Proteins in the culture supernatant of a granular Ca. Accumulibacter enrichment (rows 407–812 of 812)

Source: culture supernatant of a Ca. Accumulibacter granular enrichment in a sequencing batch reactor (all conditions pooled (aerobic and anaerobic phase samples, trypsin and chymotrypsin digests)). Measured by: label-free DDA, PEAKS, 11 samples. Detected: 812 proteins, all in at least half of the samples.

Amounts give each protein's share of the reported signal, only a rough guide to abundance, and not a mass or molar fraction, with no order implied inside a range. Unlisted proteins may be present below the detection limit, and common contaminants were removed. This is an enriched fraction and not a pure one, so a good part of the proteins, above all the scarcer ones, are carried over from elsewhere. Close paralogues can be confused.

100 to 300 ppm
* BvO1_Prokka_00306, hypothetical protein
* BvO1_Prokka_03399, Succinate dehydrogenase iron-sulfur subunit
* BvO1_Prokka_04067, hypothetical protein
* BvO1_Prokka_06614, Extracellular protease
* BvO1_Prokka_103889, hypothetical protein
* BvO1_Prokka_109312, DNA-directed RNA polymerase subunit beta
* BvO1_Prokka_11812, hypothetical protein
* BvO1_Prokka_11978, hypothetical protein
* BvO1_Prokka_11979, hypothetical protein
* BvO1_Prokka_125981, hypothetical protein
* BvO1_Prokka_126695, Nitrogen regulatory protein P-II
* BvO1_Prokka_126729, Phosphoserine aminotransferase
* BvO1_Prokka_15137, Elongation factor G
* BvO1_Prokka_15406, Iron-regulated outer membrane virulence protein
* BvO1_Prokka_15484, putative symporter
* BvO1_Prokka_16265, hypothetical protein
* BvO1_Prokka_20370, Poly(3-hydroxyalkanoate) polymerase subunit PhaC
* BvO1_Prokka_20613, 50S ribosomal protein L17
* BvO1_Prokka_20614, DNA-directed RNA polymerase subunit alpha
* BvO1_Prokka_20623, 30S ribosomal protein S5
* BvO1_Prokka_20971, Superoxide dismutase
* BvO1_Prokka_21998, hypothetical protein
* BvO1_Prokka_22402, 1 4-alpha-glucan branching enzyme GlgB
* BvO1_Prokka_22556, ATP synthase subunit beta
* BvO1_Prokka_22923, Fimbrial assembly protein PilQ
* BvO1_Prokka_25223, hypothetical protein
* BvO1_Prokka_30639, Outer membrane protein P1
* BvO1_Prokka_33548, hypothetical protein
* BvO1_Prokka_34269, hypothetical protein
* BvO1_Prokka_34303, Elongation factor Tu
* BvO1_Prokka_35268, Chaperone protein HtpG
* BvO1_Prokka_36045, Cbb3-type cytochrome c oxidase subunit CcoP
* BvO1_Prokka_36076, Crotonyl-CoA carboxylase/reductase
* BvO1_Prokka_42476, Hemagglutinin/proteinase
* BvO1_Prokka_47307, Adenosylhomocysteinase
* BvO1_Prokka_51808, Outer membrane protein assembly factor BamA
* BvO1_Prokka_51809, Chaperone protein Skp
* BvO1_Prokka_54738, Leu/Ile/Val-binding protein
* BvO1_Prokka_64181, Glycogen phosphorylase
* BvO1_Prokka_72561, hypothetical protein
* BvO1_Prokka_77499, Intermembrane phospholipid transport system binding protein MlaC
* BvO1_Prokka_78182, Protein oar
* BvO1_Prokka_80605, 50S ribosomal protein L9
* BvO1_Prokka_95815, hypothetical protein
* BvO1_Prokka_98369, Acetyl-coenzyme A synthetase
* BvO1_Prokka_98506, hypothetical protein
* BvO1_Prokka_99464, hypothetical protein
* BvO1_Prokka_99562, hypothetical protein
* BvO2_Prokka_10967, hypothetical protein
* BvO2_Prokka_51302, Oligopeptide-binding protein AppA
* BvO2_Prokka_96697, Pre-pro-metalloprotease PrtV
* BvO3_Prokka_13875, Glyceraldehyde-3-phosphate dehydrogenase 1
* BvO3_Prokka_164752, hypothetical protein
* BvO3_Prokka_65102, hypothetical protein
* BvO3_Prokka_83897, Peptidoglycan-associated lipoprotein
* BvO4_Prokka_150036, hypothetical protein
* BvO4_Prokka_69680, TonB-dependent receptor SusC

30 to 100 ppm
* BvO1_Prokka_00362, Leucine- isoleucine- valine- threonine- and alanine-binding protein
* BvO1_Prokka_00585, hypothetical protein
* BvO1_Prokka_02574, hypothetical protein
* BvO1_Prokka_02595, hypothetical protein
* BvO1_Prokka_04348, Extracellular ribonuclease
* BvO1_Prokka_05313, hypothetical protein
* BvO1_Prokka_06146, Cytochrome b
* BvO1_Prokka_06588, Type IV secretion system protein virB10
* BvO1_Prokka_07483, Ferredoxin
* BvO1_Prokka_07687, Alpha-keto acid-binding periplasmic protein TakP
* BvO1_Prokka_07704, Porin B
* BvO1_Prokka_07778, Single-stranded DNA-binding protein
* BvO1_Prokka_09908, Elongation factor Tu
* BvO1_Prokka_100273, 50S ribosomal protein L7/L12
* BvO1_Prokka_100924, ~~~btuB~~~Vitamin B12 transporter BtuB
* BvO1_Prokka_101084, Maltoporin
* BvO1_Prokka_102351, hypothetical protein
* BvO1_Prokka_103443, hypothetical protein
* BvO1_Prokka_103886, 4-hydroxy-tetrahydrodipicolinate synthase
* BvO1_Prokka_103906, 50S ribosomal protein L20
* BvO1_Prokka_104753, Alcohol dehydrogenase [acceptor]
* BvO1_Prokka_105811, Cytoplasmic filament protein A
* BvO1_Prokka_106402, Beta-ketothiolase BktB
* BvO1_Prokka_109139, Thiol:disulfide interchange protein DsbA
* BvO1_Prokka_109152, hypothetical protein
* BvO1_Prokka_109163, Propionyl-CoA carboxylase beta chain
* BvO1_Prokka_109174, Outer membrane protein TolC
* BvO1_Prokka_109314, 50S ribosomal protein L10
* BvO1_Prokka_111171, TonB-dependent receptor SusC
* BvO1_Prokka_112427, putative lipoprotein YufN
* BvO1_Prokka_112720, hypothetical protein
* BvO1_Prokka_11417, hypothetical protein
* BvO1_Prokka_114175, hypothetical protein
* BvO1_Prokka_117530, hypothetical protein
* BvO1_Prokka_11819, hypothetical protein
* BvO1_Prokka_11821, hypothetical protein
* BvO1_Prokka_11930, Aspartate aminotransferase
* BvO1_Prokka_12019, hypothetical protein
* BvO1_Prokka_12020, Biotin carboxyl carrier protein
* BvO1_Prokka_12044, hypothetical protein
* BvO1_Prokka_120790, Major outer membrane protein P.IB
* BvO1_Prokka_12111, hypothetical protein
* BvO1_Prokka_12157, RutC family protein in vnfA 5'region
* BvO1_Prokka_121720, Type II secretion system protein G
* BvO1_Prokka_122199, Protein oar
* BvO1_Prokka_124239, Leu/Ile/Val-binding protein
* BvO1_Prokka_125598, putative ABC transporter phosphite binding protein PhnD1
* BvO1_Prokka_125680, Periplasmic dipeptide transport protein
* BvO1_Prokka_125844, Vitamin B12 transporter BtuB
* BvO1_Prokka_126762, 3-methylmercaptopropionyl-CoA dehydrogenase
* BvO1_Prokka_126765, Electron transfer flavoprotein subunit alpha
* BvO1_Prokka_126766, Electron transfer flavoprotein subunit beta
* BvO1_Prokka_127615, Isoamylase
* BvO1_Prokka_128122, 30S ribosomal protein S21
* BvO1_Prokka_129124, hypothetical protein
* BvO1_Prokka_13055, Tellurium resistance protein TerE
* BvO1_Prokka_13079, Isocitrate lyase
* BvO1_Prokka_13264, UDP-glucose 6-dehydrogenase
* BvO1_Prokka_13967, Type IV pilus biogenesis factor PilY1
* BvO1_Prokka_15509, CBS domain-containing protein YhcV
* BvO1_Prokka_15510, Cytochrome c4
* BvO1_Prokka_15532, Thiol peroxidase
* BvO1_Prokka_15687, ATP synthase subunit c
* BvO1_Prokka_16337, 50S ribosomal protein L27
* BvO1_Prokka_16366, Aspartate-semialdehyde dehydrogenase
* BvO1_Prokka_16639, hypothetical protein
* BvO1_Prokka_18316, Cation/acetate symporter ActP
* BvO1_Prokka_19370, hypothetical protein
* BvO1_Prokka_20508, Triosephosphate isomerase
* BvO1_Prokka_20616, 30S ribosomal protein S11
* BvO1_Prokka_20621, 50S ribosomal protein L15
* BvO1_Prokka_20630, 50S ribosomal protein L14
* BvO1_Prokka_20634, 30S ribosomal protein S3
* BvO1_Prokka_21719, Elongation factor Tu
* BvO1_Prokka_21995, hypothetical protein
* BvO1_Prokka_22251, NAD-specific glutamate dehydrogenase
* BvO1_Prokka_22706, hypothetical protein
* BvO1_Prokka_22707, Porin P
* BvO1_Prokka_23370, Glycogen phosphorylase
* BvO1_Prokka_24284, ATP synthase subunit beta
* BvO1_Prokka_27236, hypothetical protein
* BvO1_Prokka_30360, hypothetical protein
* BvO1_Prokka_32012, hypothetical protein
* BvO1_Prokka_32271, Cation/acetate symporter ActP
* BvO1_Prokka_33558, Fumarate reductase iron-sulfur subunit
* BvO1_Prokka_34235, NAD(P) transhydrogenase subunit alpha part 1
* BvO1_Prokka_34253, Succinate dehydrogenase flavoprotein subunit
* BvO1_Prokka_34268, hypothetical protein
* BvO1_Prokka_34528, hypothetical protein
* BvO1_Prokka_35323, hypothetical protein
* BvO1_Prokka_35541, Major cold shock protein CspA
* BvO1_Prokka_36042, Cbb3-type cytochrome c oxidase subunit CcoN1
* BvO1_Prokka_36065, Pyruvate synthase subunit PorA
* BvO1_Prokka_36078, (R)-specific enoyl-CoA hydratase
* BvO1_Prokka_36982, hypothetical protein
* BvO1_Prokka_37118, Capsule polysaccharide export protein BexD
* BvO1_Prokka_38324, hypothetical protein
* BvO1_Prokka_40301, hypothetical protein
* BvO1_Prokka_40435, Alpha-1 4-glucan:maltose-1-phosphate maltosyltransferase
* BvO1_Prokka_40436, Glycogen phosphorylase
* BvO1_Prokka_43381, Cytochrome c4
* BvO1_Prokka_43400, hypothetical protein
* BvO1_Prokka_43421, Polyphosphate:ADP phosphotransferase 3
* BvO1_Prokka_43422, Outer membrane protein OprM
* BvO1_Prokka_44055, Elongation factor Tu
* BvO1_Prokka_44626, hypothetical protein
* BvO1_Prokka_44630, B-type flagellin
* BvO1_Prokka_45171, Periplasmic oligopeptide-binding protein
* BvO1_Prokka_46638, Electron transfer flavoprotein-ubiquinone oxidoreductase
* BvO1_Prokka_46650, hypothetical protein
* BvO1_Prokka_47321, Bacterioferritin
* BvO1_Prokka_47341, Glucose-1-phosphate adenylyltransferase
* BvO1_Prokka_48719, hypothetical protein
* BvO1_Prokka_50195, Fimbrial assembly protein PilQ
* BvO1_Prokka_51736, 50S ribosomal protein L25
* BvO1_Prokka_51744, hypothetical protein
* BvO1_Prokka_51764, Universal stress protein F
* BvO1_Prokka_52304, hypothetical protein
* BvO1_Prokka_54152, 10 kDa chaperonin
* BvO1_Prokka_54314, hypothetical protein
* BvO1_Prokka_54506, hypothetical protein
* BvO1_Prokka_54726, Outer membrane porin protein 32
* BvO1_Prokka_56376, hypothetical protein
* BvO1_Prokka_56699, hypothetical protein
* BvO1_Prokka_56701, SusD-like protein
* BvO1_Prokka_59448, DNA-binding protein HU
* BvO1_Prokka_60448, hypothetical protein
* BvO1_Prokka_60967, Peptidyl-Asp metalloendopeptidase
* BvO1_Prokka_61376, DNA-binding protein HU-beta
* BvO1_Prokka_62530, 25 kDa outer-membrane immunogenic protein
* BvO1_Prokka_64077, Membrane lipoprotein TmpC
* BvO1_Prokka_64167, Putative pit accessory protein
* BvO1_Prokka_64180, 1 4-alpha-glucan branching enzyme GlgB
* BvO1_Prokka_64212, CBS domain-containing protein YhcV
* BvO1_Prokka_65681, hypothetical protein
* BvO1_Prokka_65995, 30S ribosomal protein S2
* BvO1_Prokka_66444, 30S ribosomal protein S12
* BvO1_Prokka_67168, 50S ribosomal protein L19
* BvO1_Prokka_68241, hypothetical protein
* BvO1_Prokka_68626, hypothetical protein
* BvO1_Prokka_68635, hypothetical protein
* BvO1_Prokka_68761, Outer membrane porin F
* BvO1_Prokka_68921, Minor extracellular protease vpr
* BvO1_Prokka_71754, Colicin I receptor
* BvO1_Prokka_71794, FK506-binding protein
* BvO1_Prokka_71826, ATP synthase subunit a
* BvO1_Prokka_72127, DNA-binding protein Bv3F
* BvO1_Prokka_73029, hypothetical protein
* BvO1_Prokka_73107, ~~~ycf3~~~Photosystem I assembly protein Ycf3
* BvO1_Prokka_75135, Flagellin FljM
* BvO1_Prokka_76616, Elongation factor Tu
* BvO1_Prokka_76925, Internalin J
* BvO1_Prokka_77464, hypothetical protein
* BvO1_Prokka_77515, 4-hydroxybutyrate coenzyme A transferase
* BvO1_Prokka_77528, putative 2 3-bisphosphoglycerate-independent phosphoglycerate mutase
* BvO1_Prokka_77846, DNA-binding protein HU-beta
* BvO1_Prokka_77885, hypothetical protein
* BvO1_Prokka_78183, hypothetical protein
* BvO1_Prokka_78611, Superoxide dismutase
* BvO1_Prokka_80595, Glucose-1-phosphate adenylyltransferase
* BvO1_Prokka_80596, Phosphoglucomutase
* BvO1_Prokka_80606, 30S ribosomal protein S18
* BvO1_Prokka_81068, hypothetical protein
* BvO1_Prokka_81101, hypothetical protein
* BvO1_Prokka_82288, 30S ribosomal protein S4
* BvO1_Prokka_82289, DNA-directed RNA polymerase subunit alpha
* BvO1_Prokka_84548, Protein oar
* BvO1_Prokka_86418, Protein oar
* BvO1_Prokka_86715, Alpha-glucoside transport ATP-binding protein AglK
* BvO1_Prokka_87994, C4-dicarboxylate-binding periplasmic protein DctP
* BvO1_Prokka_90862, Protein oar
* BvO1_Prokka_92106, Putative pyruvate-flavodoxin oxidoreductase
* BvO1_Prokka_92725, Outer membrane protein assembly factor BamA
* BvO1_Prokka_93274, NADH-quinone oxidoreductase subunit C
* BvO1_Prokka_93275, NADH-quinone oxidoreductase subunit D
* BvO1_Prokka_93297, Fumarate hydratase class I anaerobic
* BvO1_Prokka_94608, Nitrous-oxide reductase
* BvO1_Prokka_94741, hypothetical protein
* BvO1_Prokka_95030, hypothetical protein
* BvO1_Prokka_98532, hypothetical protein
* BvO1_Prokka_99066, hypothetical protein
* BvO1_Prokka_99164, Oligopeptide-binding protein OppA
* BvO2_Prokka_104872, TonB-dependent receptor SusC
* BvO2_Prokka_106900, 26 kDa periplasmic immunogenic protein
* BvO2_Prokka_112143, hypothetical protein
* BvO2_Prokka_114389, Starch-binding protein SusD
* BvO2_Prokka_129978, ATP synthase subunit beta
* BvO2_Prokka_130134, Protein oar
* BvO2_Prokka_18572, hypothetical protein
* BvO2_Prokka_25979, DNA-directed RNA polymerase subunit beta'
* BvO2_Prokka_27891, Biopolymer transport protein ExbB
* BvO2_Prokka_30473, Fimbrial protein
* BvO2_Prokka_31658, 30S ribosomal protein S1
* BvO2_Prokka_32053, A-type flagellin
* BvO2_Prokka_38533, hypothetical protein
* BvO2_Prokka_43120, hypothetical protein
* BvO2_Prokka_44348, putative cold shock protein A
* BvO2_Prokka_51662, 50S ribosomal protein L7/L12
* BvO2_Prokka_61839, 50S ribosomal protein L1
* BvO2_Prokka_85435, Serine protease AprX
* BvO2_Prokka_93364, hypothetical protein
* BvO3_Prokka_103585, Heat shock protein SSA4
* BvO3_Prokka_112103, Outer membrane protein A
* BvO3_Prokka_122174, ATP synthase subunit alpha
* BvO3_Prokka_13350, 50S ribosomal protein L14
* BvO3_Prokka_149481, hypothetical protein
* BvO3_Prokka_160291, hypothetical protein
* BvO3_Prokka_166243, Flagellin
* BvO3_Prokka_171663, Polyubiquitin
* BvO3_Prokka_23005, Isocitrate lyase
* BvO3_Prokka_29992, hypothetical protein
* BvO3_Prokka_38523, TonB-dependent receptor SusC
* BvO3_Prokka_43310, Outer membrane porin protein 32
* BvO3_Prokka_44907, hypothetical protein
* BvO3_Prokka_65103, hypothetical protein
* BvO3_Prokka_65666, hypothetical protein
* BvO3_Prokka_76303, Cadherin-related tumor suppressor
* BvO3_Prokka_87695, hypothetical protein
* BvO4_Prokka_105617, Elongation factor Tu
* BvO4_Prokka_109337, Outer membrane porin protein 32
* BvO4_Prokka_117190, Elongation factor Tu
* BvO4_Prokka_119115, hypothetical protein
* BvO4_Prokka_124917, Flagellin FljM
* BvO4_Prokka_125751, Vitamin B12 transporter BtuB
* BvO4_Prokka_142874, hypothetical protein
* BvO4_Prokka_149684, hypothetical protein
* BvO4_Prokka_150038, hypothetical protein
* BvO4_Prokka_160991, ADP ATP carrier protein
* BvO4_Prokka_180806, Outer membrane porin protein 32
* BvO4_Prokka_35471, 60 kDa chaperonin
* BvO4_Prokka_51952, hypothetical protein
* BvO4_Prokka_55866, hypothetical protein
* BvO4_Prokka_60541, Outer membrane porin F
* BvO4_Prokka_73193, hypothetical protein

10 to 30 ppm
* BvO1_Prokka_03394, Dihydrolipoyl dehydrogenase
* BvO1_Prokka_04034, 50S ribosomal protein L17
* BvO1_Prokka_100621, Malto-oligosyltrehalose trehalohydrolase
* BvO1_Prokka_104033, 3-methylmercaptopropionyl-CoA dehydrogenase
* BvO1_Prokka_105116, hypothetical protein
* BvO1_Prokka_107861, hypothetical protein
* BvO1_Prokka_108354, Succinate dehydrogenase flavoprotein subunit
* BvO1_Prokka_109196, Serine hydroxymethyltransferase
* BvO1_Prokka_109262, Fumarate reductase iron-sulfur subunit
* BvO1_Prokka_109263, Fumarate reductase flavoprotein subunit
* BvO1_Prokka_110620, NAD-specific glutamate dehydrogenase
* BvO1_Prokka_113682, DNA-binding protein HU
* BvO1_Prokka_12146, Alanine dehydrogenase
* BvO1_Prokka_121764, Collagenase ColH
* BvO1_Prokka_122085, hypothetical protein
* BvO1_Prokka_122576, putative lipoprotein YufN
* BvO1_Prokka_124013, Periplasmic dipeptide transport protein
* BvO1_Prokka_125537, Long-chain-fatty-acid--CoA ligase
* BvO1_Prokka_125586, Hydroperoxy fatty acid reductase gpx1
* BvO1_Prokka_127751, hypothetical protein
* BvO1_Prokka_127889, hypothetical protein
* BvO1_Prokka_128270, Vitamin B12 transporter BtuB
* BvO1_Prokka_129036, Flagellar filament 33 kDa core protein
* BvO1_Prokka_129081, Ferrichrome outer membrane transporter/phage receptor
* BvO1_Prokka_129123, ~~~petJ~~~Cytochrome c6
* BvO1_Prokka_130402, hypothetical protein
* BvO1_Prokka_13090, Leu/Ile/Val-binding protein
* BvO1_Prokka_14501, Protein oar
* BvO1_Prokka_16282, Ribulose bisphosphate carboxylase
* BvO1_Prokka_16307, Bifunctional purine biosynthesis protein PurH
* BvO1_Prokka_17601, 50S ribosomal protein L6
* BvO1_Prokka_17605, 50S ribosomal protein L15
* BvO1_Prokka_17654, Trigger factor
* BvO1_Prokka_19831, hypothetical protein
* BvO1_Prokka_20438, 60 kDa chaperonin
* BvO1_Prokka_22372, Protease 4
* BvO1_Prokka_23056, hypothetical protein
* BvO1_Prokka_23738, Extracellular protease
* BvO1_Prokka_24286, ATP synthase subunit alpha
* BvO1_Prokka_26166, 50S ribosomal protein L4
* BvO1_Prokka_26175, 50S ribosomal protein L14
* BvO1_Prokka_29778, hypothetical protein
* BvO1_Prokka_30048, Bacterioferritin
* BvO1_Prokka_31520, Bifunctional hemolysin/adenylate cyclase
* BvO1_Prokka_34252, Succinate dehydrogenase iron-sulfur subunit
* BvO1_Prokka_34720, hypothetical protein
* BvO1_Prokka_35367, Branched-chain-amino-acid aminotransferase
* BvO1_Prokka_36274, hypothetical protein
* BvO1_Prokka_39801, 50S ribosomal protein L19
* BvO1_Prokka_39869, CRISPR system Cascade subunit CasC
* BvO1_Prokka_41109, hypothetical protein
* BvO1_Prokka_42011, Spermidine/putrescine-binding periplasmic protein
* BvO1_Prokka_43425, Ribonuclease E
* BvO1_Prokka_46331, AB hydrolase superfamily protein YisY
* BvO1_Prokka_46421, Argininosuccinate synthase
* BvO1_Prokka_51168, B-type flagellin
* BvO1_Prokka_51771, Protein HflC
* BvO1_Prokka_54456, D-alanyl-D-alanine carboxypeptidase DacC
* BvO1_Prokka_56402, hypothetical protein
* BvO1_Prokka_56407, hypothetical protein
* BvO1_Prokka_57156, 47 kDa outer membrane protein
* BvO1_Prokka_57770, Cold shock protein 2
* BvO1_Prokka_62169, DNA-binding protein HRm
* BvO1_Prokka_64348, Pesticin receptor
* BvO1_Prokka_67179, Acetolactate synthase large subunit
* BvO1_Prokka_68259, hypothetical protein
* BvO1_Prokka_68591, TonB-dependent receptor SusC
* BvO1_Prokka_68636, hypothetical protein
* BvO1_Prokka_70387, Multiple sugar-binding periplasmic receptor ChvE
* BvO1_Prokka_70538, Outer membrane protein MIP
* BvO1_Prokka_70545, 50S ribosomal protein L21
* BvO1_Prokka_71481, Extracellular serine proteinase
* BvO1_Prokka_72886, TonB-dependent receptor SusC
* BvO1_Prokka_75930, Alpha-keto acid-binding periplasmic protein TakP
* BvO1_Prokka_76047, Putative RNA-binding protein RbpE
* BvO1_Prokka_77465, hypothetical protein
* BvO1_Prokka_79005, 50S ribosomal protein L25
* BvO1_Prokka_79369, 50S ribosomal protein L4
* BvO1_Prokka_79506, hypothetical protein
* BvO1_Prokka_80076, Porin O
* BvO1_Prokka_80570, hypothetical protein
* BvO1_Prokka_81589, Chaperone protein Skp
* BvO1_Prokka_81759, Protein oar
* BvO1_Prokka_82713, hypothetical protein
* BvO1_Prokka_82899, Fructose import binding protein FrcB
* BvO1_Prokka_83202, Vitamin B12 transporter BtuB
* BvO1_Prokka_83654, ATP synthase subunit beta
* BvO1_Prokka_93248, 2 3 4 5-tetrahydropyridine-2 6-dicarboxylate N-succinyltransferase
* BvO1_Prokka_94816, Flagellar filament 30.7 kDa core protein
* BvO1_Prokka_95157, hypothetical protein
* BvO2_Prokka_16310, Alpha-glucosides-binding periplasmic protein AglE
* BvO2_Prokka_17908, 50S ribosomal protein L7/L12
* BvO2_Prokka_26360, hypothetical protein
* BvO2_Prokka_48067, hypothetical protein
* BvO2_Prokka_55858, hypothetical protein
* BvO2_Prokka_74539, hypothetical protein
* BvO2_Prokka_85277, hypothetical protein
* BvO2_Prokka_87834, ATP synthase subunit alpha
* BvO3_Prokka_101952, Glyceraldehyde-3-phosphate dehydrogenase
* BvO3_Prokka_125243, Outer membrane porin protein 32
* BvO3_Prokka_136841, hypothetical protein
* BvO3_Prokka_163601, hypothetical protein
* BvO3_Prokka_16403, Outer membrane porin F
* BvO3_Prokka_42414, Vitamin B12 transporter BtuB
* BvO3_Prokka_84247, hypothetical protein
* BvO3_Prokka_99787, hypothetical protein
* BvO4_Prokka_147685, Secretin ExeD
* BvO4_Prokka_40378, Starch-binding protein SusD
* BvO4_Prokka_76968, Elongation factor Tu
* BvO4_Prokka_87152, putative outer-membrane protein y4mB

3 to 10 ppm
* BvO1_Prokka_11817, hypothetical protein
* BvO1_Prokka_46388, Dihydroxy-acid dehydratase
* BvO1_Prokka_89550, 31 kDa outer-membrane immunogenic protein
* BvO2_Prokka_23452, 50S ribosomal protein L16
* BvO3_Prokka_134887, Succinate--CoA ligase